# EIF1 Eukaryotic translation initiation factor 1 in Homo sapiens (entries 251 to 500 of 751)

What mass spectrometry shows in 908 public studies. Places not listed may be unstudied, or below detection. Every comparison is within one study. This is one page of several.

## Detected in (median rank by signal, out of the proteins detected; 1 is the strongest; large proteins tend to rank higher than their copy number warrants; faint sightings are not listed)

  HL-60 cells [#1300 of 5400 (3 studies, 730 to 3100)]
  PEER cells [#1000 of 3400 (1 study)]
  P12-ICHIKAWA cells [#1000 of 3300 (1 study)]
  left ventricle [#1200 of 5000 (5 studies, 1200 to 2900)]
  duodenum [#680 of 1500 (1 study)]
  bone marrow mesenchymal stromal cells [#1400 of 5800 (1 study)]
  peripheral blood leukemia cells [#1300 of 5600 (3 studies, 1100 to 1800)]
  SET-2 cells [#1400 of 5900 (1 study)]
  A549 cells [#1400 of 6500 (19 studies, middle half 840 to 2200)]
  stratum corneum [#1100 of 3500 (1 study)]
  low-density neutrophils [#1000 of 3200 (1 study)]
  PC-3 cells [#1400 of 6300 (4 studies, 1200 to 1500)]
  HPB-ALL cells [#1000 of 3200 (1 study)]
  monocyte-derived mature dendritic cells [#1100 of 3900 (1 study)]
  adipose tissue mast cells [#990 of 3000 (1 study)]
  ACHN cells [#1100 of 3400 (1 study)]
  KYSE-270 cells [#1700 of 8300 (1 study)]
  SCC-25 cells [#1100 of 3300 (1 study)]
  LS1034 cells [#1600 of 7900 (1 study)]
  alveolar type 2 epithelial cells [#940 of 2600 (1 study)]
  KMS-34 cells [#1300 of 4700 (1 study)]
  left atrium [#1400 of 5300 (1 study)]
  skeletal muscle [#840 of 2000 (10 studies, middle half 610 to 1100)]
  peripheral blood mononuclear cells [#1500 of 6500 (2 studies, 350 to 2600)]
  BJ fibroblasts [#930 of 2500 (1 study)]
  coronary artery endothelial cells [#1200 of 3900 (4 studies, 660 to 2500)]
  left ventricle myocardium [#530 of 800 (1 study)]
  dermal fibroblasts [#1400 of 5400 (6 studies, 330 to 3900)]
  SUIT-2 cells [#920 of 2300 (2 studies, 910 to 920)]
  MO3.13 cells [#1100 of 3100 (1 study)]
  LN-229 cells [#1000 of 2900 (1 study)]
  SUP-T1 cells [#1100 of 3100 (1 study)]
  coronary artery smooth muscle cells [#1200 of 3600 (2 studies, 920 to 1400)]
  T cells [#1200 of 3600 (2 studies, 900 to 1400)]
  skin fibroblasts [#1200 of 3800 (7 studies, 320 to 1700)]
  MM.1S cells [#1500 of 5600 (6 studies, 540 to 2200)]
  ECRF24 cells [#1100 of 3300 (1 study)]
  primary hepatocytes [#1400 of 4900 (3 studies, 1200 to 2500)]
  SQ20B cells [#1100 of 3200 (1 study)]
  Panc 10.05 cells [#1500 of 5500 (1 study)]
  HPAF-II cells [#1000 of 2700 (1 study)]
  hepatocyte spheroids [#1100 of 3100 (1 study)]
  Capan-2 cells [#950 of 2300 (2 studies, 910 to 1000)]
  trophoblast stem cells [#1300 of 4400 (1 study)]
  myocardium [#1100 of 2800 (1 study)]
  2102Ep cells [#1100 of 3200 (1 study)]
  ME-1 cells [#1500 of 5800 (1 study)]
  22Rv1 cells [#1100 of 2800 (3 studies, 980 to 1700)]
  DKFZ-BT66 cells [#1500 of 5700 (1 study)]
  skin [#1200 of 3700 (5 studies, 1100 to 2400)]
  PeTa cells [#1200 of 3700 (1 study)]
  A549-hACE2 cells [#1700 of 6700 (1 study)]
  cancer cell lines [#1700 of 6900 (2 studies, 1300 to 2100)]
  PNT1A cells [#1500 of 5300 (1 study)]
  naive pluripotent stem cells [#1300 of 4300 (1 study)]
  A549-hACE2 cells (Homo sapiens with Severe acute respiratory syndrome coronavirus 2) [#1700 of 6700 (1 study)]
  podocytes [#1100 of 2900 (1 study)]
  skin mast cells [#1100 of 2900 (1 study)]
  cortical neurons [#960 of 2200 (1 study)]
  SNU-C5 cells (Homo sapiens with Escherichia coli) [#2000 of 9100 (1 study)]
  skeletal muscle fibers [#1000 of 2300 (4 studies, 910 to 1200)]
  pancreatic ductal adenocarcinoma cells [#790 of 1400 (1 study)]
  cholangiocytes [#1800 of 7500 (1 study)]
  iPSC-derived microglia [#1700 of 6500 (3 studies, 1400 to 2400)]
  liver sinusoidal endothelial cells [#1700 of 6800 (1 study)]
  CFPAC-1 cells [#990 of 2200 (2 studies, 970 to 1000)]
  A549 cells (Homo sapiens with Human adenovirus C serotype 5) [#1600 of 5600 (1 study)]
  colon goblet cells [#1800 of 6800 (1 study)]
  colon mucosa [#1200 of 3100 (2 studies, 1000 to 1400)]
  LUHMES cells [#1500 of 4700 (2 studies, 1400 to 1600)]
  HPAC cells [#1000 of 2400 (3 studies, 840 to 1200)]
  SK-N-SH cells (Homo sapiens with Japanese encephalitis virus) [#1200 of 3200 (1 study)]
  SK-N-SH cells (Homo sapiens with West Nile virus) [#1200 of 3200 (1 study)]
  SCC61 cells [#1200 of 3300 (1 study)]
  monocytes [#1300 of 3400 (2 studies, 480 to 2100)]
  pancreatic islets [#1400 of 4100 (2 studies, 650 to 2100)]
  semen [#920 of 1800 (1 study)]
  SK-OV-3 cells [#1200 of 3300 (4 studies, 260 to 2200)]
  JSQ-3 cells [#1200 of 3300 (1 study)]
  K562 cells [#1700 of 5600 (16 studies, middle half 1200 to 2000)]
  bone marrow [#970 of 1900 (1 study)]
  cardiac fibroblasts [#1300 of 3200 (2 studies, 840 to 1700)]
  SUIT-2.028 cells [#930 of 1700 (1 study)]
  right atrium [#1600 of 5200 (2 studies, 1400 to 1800)]
  BxPC-3 cells [#1300 of 3300 (3 studies, 1000 to 1300)]
  LOUCY cells [#1400 of 3600 (1 study)]
  granulosa cells [#1400 of 3700 (2 studies, 1100 to 1600)]
  NCI-H292 cells [#1700 of 6000 (1 study)]
  AsPC-1 cells [#1400 of 4000 (3 studies, 960 to 2500)]
  K029A cells [#1800 of 6600 (1 study)]
  SNU-C5 cells [#2000 of 8000 (1 study)]
  spleen [#1300 of 3200 (1 study)]
  pancreas [#1200 of 2600 (4 studies, 1000 to 1600)]
  iPSC-derived cardiac cells [#1900 of 6800 (1 study)]
  iris [#1200 of 2800 (1 study)]
  LX-2 cells [#2000 of 7300 (2 studies, 1300 to 2600)]
  high-grade glioma [#1400 of 3500 (2 studies, 1300 to 1400)]
  induced pluripotent stem cells [#2000 of 7300 (17 studies, middle half 1000 to 2600)]
  ovarian clear cell carcinoma cells [#1800 of 6100 (1 study)]
  tumor pericytes [#1700 of 5600 (1 study)]
  PSN1 cells [#2200 of 8900 (1 study)]
  colon [#1500 of 4400 (5 studies, 1300 to 2300)]
  brain microvascular endothelial cells [#1600 of 4900 (5 studies, 430 to 2500)]
  KBM-7 cells [#2000 of 7500 (1 study)]
  colon organoids [#1300 of 3300 (3 studies, 710 to 1900)]
  SaOS-2 cells [#1900 of 7000 (1 study)]
  HK-2 cells (Homo sapiens with Severe acute respiratory syndrome coronavirus 2) [#1500 of 4300 (1 study)]
  HepaRG cells [#1100 of 2200 (3 studies, 530 to 1500)]
  adipocytes [#1300 of 3000 (1 study)]
  SW480 cells [#2200 of 8500 (3 studies, 420 to 4400)]
  AML cells [#1700 of 5400 (2 studies, 1100 to 2400)]
  VCaP cells [#2000 of 7100 (1 study)]
  fibroblasts [#1700 of 5000 (2 studies, 1400 to 2000)]
  lung tumor [#1500 of 4100 (4 studies, 590 to 1700)]
  SeAx cells [#1400 of 3500 (1 study)]
  HSMM-C3 cells [#1500 of 4100 (1 study)]
  kidney organoids [#1400 of 3500 (1 study)]
  MCF10A cells [#1800 of 6000 (6 studies, 490 to 3600)]
  HAP1 cells [#2000 of 7000 (10 studies, middle half 1200 to 3900)]
  OCI cells [#1300 of 2900 (1 study)]
  urothelial tumoroids [#1500 of 3800 (1 study)]
  infrarenal aorta [#1200 of 2300 (1 study)]
  SK-N-SH cells [#1400 of 3300 (1 study)]
  T-ALL cells [#1700 of 4800 (2 studies, 770 to 2600)]
  ovary [#1500 of 3600 (2 studies, 1400 to 1500)]
  myotubes [#1200 of 2500 (1 study)]
  SU.86.86 cells [#2200 of 7900 (1 study)]
  mature monocyte-derived dendritic cells (Homo sapiens with human herpesvirus 1) [#1500 of 3800 (1 study)]
  prostate tumor xenograft [#960 of 1500 (1 study)]
  CD4+CCR6+ T cells [#1700 of 5000 (1 study)]
  PL45 cells [#1200 of 2500 (1 study)]
  SH-SY5Y cells [#2000 of 6500 (13 studies, middle half 740 to 3000)]
  SUM159PT cells [#1900 of 5600 (5 studies, 210 to 3000)]
  tear fluid [#1400 of 3200 (2 studies, 1300 to 1600)]
  BE(2)-C cells [#1900 of 5400 (2 studies, 340 to 3400)]
  Caco-2 cells (Homo sapiens with Severe acute respiratory syndrome coronavirus 2) [#1800 of 5100 (4 studies, 590 to 2100)]
  endothelial cells [#1700 of 4300 (1 study)]
  bladder cancer cell lines [#1800 of 4900 (1 study)]
  Hs 766T cells [#1300 of 2400 (2 studies, 920 to 1600)]
  HMC3 cells [#2300 of 8100 (2 studies, 400 to 4300)]
  HFF-1 cells [#1900 of 5400 (3 studies, 780 to 6200)]
  SK-HEP-1 cells [#1600 of 3600 (1 study)]
  RD cells [#2300 of 7700 (2 studies, 1300 to 3300)]
  iPSC-derived midbrain dopaminergic neurons [#2200 of 6800 (2 studies, 890 to 3500)]
  Caco-2 cells [#1900 of 5200 (5 studies, 260 to 3900)]
  cancer-associated fibroblasts [#2200 of 6700 (2 studies, 1500 to 2900)]
  colorectal tumor [#1900 of 5100 (4 studies, 1100 to 3600)]
  urothelial tumor cells [#1600 of 3700 (1 study)]
  liver [#1900 of 4700 (14 studies, middle half 1600 to 2100)]
  articular chondrocytes [#2300 of 7200 (1 study)]
  dermal microvascular endothelial cells [#2200 of 6700 (2 studies, 1500 to 3000)]
  internal thoracic artery endothelial cells [#1500 of 3000 (1 study)]
  mitral valve [#1500 of 3000 (1 study)]
  NCI-H838 cells [#1500 of 3100 (1 study)]
  foreskin fibroblasts [#1900 of 5100 (2 studies, 1300 to 2600)]
  HFF-1 cells (Homo sapiens with Human betaherpesvirus 5) [#2000 of 5100 (1 study)]
  MDA-MB-231-LM2 cells [#2100 of 5600 (1 study)]
  NALM-6 cells [#2500 of 8100 (1 study)]
  LS174T cells [#1900 of 4700 (2 studies, 740 to 3100)]
  intestinal epithelial cell monolayers [#2000 of 5500 (1 study)]
  skeletal muscle myotubes [#1600 of 3400 (2 studies, 1500 to 1800)]
  TIG-3 cells [#2300 of 6700 (1 study)]
  THP-1 cells (Homo sapiens with Mycobacterium marinum) [#1600 of 3100 (1 study)]
  monocyte-derived mature dendritic cells (Homo sapiens with Human alphaherpesvirus 1) [#1800 of 3900 (1 study)]
  BT-474 cells [#2200 of 5800 (4 studies, 1100 to 3000)]
  T2 cells [#1900 of 4700 (1 study)]
  VL-17A cells [#2200 of 6100 (1 study)]
  anus [#1400 of 2600 (1 study)]
  C3A cells [#1700 of 3400 (1 study)]
  T47D cells [#1800 of 4200 (6 studies, 300 to 3900)]
  neural stem cell spheroids [#1500 of 2600 (1 study)]
  kidney [#1800 of 3900 (1 study)]
  mammary epithelial and breast cancer cell lines [#1900 of 4300 (1 study)]
  HT-29 cells [#2400 of 7100 (6 studies, 880 to 3800)]
  macrophages [#1800 of 3900 (1 study)]
  HepAD38 cells [#1900 of 4400 (1 study)]
  OECM-1 cells [#2300 of 6700 (1 study)]
  iPS cells [#1800 of 3800 (4 studies, 1500 to 2200)]
  cerebral cortex [#2100 of 5600 (1 study)]
  endometrium [#1800 of 4000 (1 study)]
  MOLT-4 cells [#2000 of 5000 (1 study)]
  HUVEC [#2500 of 7500 (4 studies, 1000 to 3800)]
  uterine fluid [#1400 of 2400 (1 study)]
  Ewing sarcoma cells [#2500 of 7300 (1 study)]
  lung [#1700 of 3400 (7 studies, 840 to 3900)]
  OVCAR-8 cells [#2300 of 6300 (2 studies, 1200 to 3500)]
  ARPE-19 cells [#2400 of 6600 (2 studies, 1700 to 3100)]
  DU145 cells [#2300 of 6000 (1 study)]
  chronic lymphocytic leukemia cells [#1600 of 3000 (1 study)]
  heart [#2000 of 4400 (2 studies, 1600 to 2400)]
  colorectal cancer organoids [#2000 of 4600 (2 studies, 820 to 3200)]
  umbilical cord blood [#1400 of 2200 (1 study)]
  pancreatic duct-like organoids [#2200 of 5200 (2 studies, 1500 to 2900)]
  anterior lens capsule [#2200 of 5500 (1 study)]
  blood neutrophils [#2000 of 4200 (4 studies, 1300 to 2600)]
  melanoma [#2600 of 7400 (2 studies, 1900 to 3300)]
  Huh7 cells (Homo sapiens with SARS coronavirus) [#2400 of 6500 (1 study)]
  bronchoalveolar lavage fluid [#1400 of 2000 (1 study)]
  OMM2.3 cells [#1800 of 3300 (1 study)]
  brain [#2200 of 4900 (2 studies, 1800 to 2500)]
  hepatic stellate cells [#2500 of 6400 (1 study)]
  cerebellum [#1800 of 3300 (1 study)]
  white matter [#2300 of 5200 (2 studies, 1800 to 2700)]
  MCF7 and T47D cells [#2700 of 7400 (1 study)]
  NCI-H1975 cells [#1700 of 3000 (1 study)]
  C1R cells [#1500 of 2200 (1 study)]
  enteroids [#2500 of 6300 (1 study)]
  CD4+ T cells [#2800 of 7700 (2 studies, 720 to 4900)]
  Calu-3 cells [#2700 of 7400 (1 study)]
  hepatocytes [#2000 of 4100 (2 studies, 1200 to 2900)]
  OCI-Ly1 cells [#2800 of 7900 (1 study)]
  NCH82 cells [#1600 of 2600 (1 study)]
  prostate cancer cells [#2900 of 8400 (2 studies, 2800 to 3100)]
  cardiac organoids [#2300 of 5000 (2 studies, 1600 to 2900)]
  CHLA-266 cells [#1700 of 2700 (1 study)]
  embryoid bodies [#2800 of 7200 (1 study)]
  tonsil [#1500 of 2200 (1 study)]
  Tig120 fibroblasts [#1900 of 3500 (1 study)]
  kidney cortex [#2600 of 6200 (1 study)]
  Burkitt lymphoma tumor [#2300 of 4900 (1 study)]
  pancreatic tumor [#3000 of 8200 (2 studies, 1500 to 4500)]
  aortic endothelial cells [#2600 of 6100 (2 studies, 1600 to 3600)]
  low-grade serous ovarian carcinoma cell lines [#2400 of 5500 (1 study)]
  SW1463 cells [#3100 of 8600 (1 study)]
  midbrain organoids [#1600 of 2500 (1 study)]
  MDA-MB-468 cells [#2500 of 5600 (3 studies, 840 to 3000)]
  exocrine pancreas parenchyma [#2600 of 5900 (1 study)]
  ES-2 cells [#2300 of 4800 (1 study)]
  MEL202 R625G-DEG cells [#3000 of 7900 (1 study)]
  gingival fibroblasts (Homo sapiens with Human alphaherpesvirus 1) [#2400 of 5200 (1 study)]
  hippocampal graft (Homo sapiens with Mus musculus) [#3000 of 7600 (1 study)]
  Calu-3 cells (Homo sapiens with Severe acute respiratory syndrome coronavirus 2) [#2900 of 7400 (4 studies, 1400 to 4200)]
  sensorimotor cortex [#1900 of 3200 (1 study)]
  JJN-3 cells [#3100 of 8400 (1 study)]
  platelets [#1900 of 3100 (1 study)]
  OKF6/TERT1 cells [#2200 of 4100 (1 study)]
  bile duct [#2400 of 4600 (1 study)]
  breast tumor [#2400 of 4900 (1 study)]
  NCI-H23 cells [#2700 of 6100 (2 studies, 2300 to 3200)]
  hippocampus [#2300 of 4100 (2 studies, 2000 to 2500)]
  aortic smooth muscle cells [#2500 of 5300 (1 study)]
  Huh7 cells (Homo sapiens with MERS coronavirus) [#2900 of 6900 (1 study)]
  Hs 578T cells [#2600 of 5600 (2 studies, 1400 to 3900)]
  lymphoblastoid cells [#1800 of 2700 (1 study)]
  breast [#2900 of 6600 (2 studies, 2400 to 3400)]
  UPMD2 cells [#2000 of 3200 (1 study)]
  NIH:OVCAR-3 cells [#2500 of 4900 (1 study)]
  premotor cortex [#2200 of 3700 (1 study)]
  middle temporal gyrus [#2100 of 3200 (1 study)]
  honeycomb cyst airway [#2200 of 3500 (1 study)]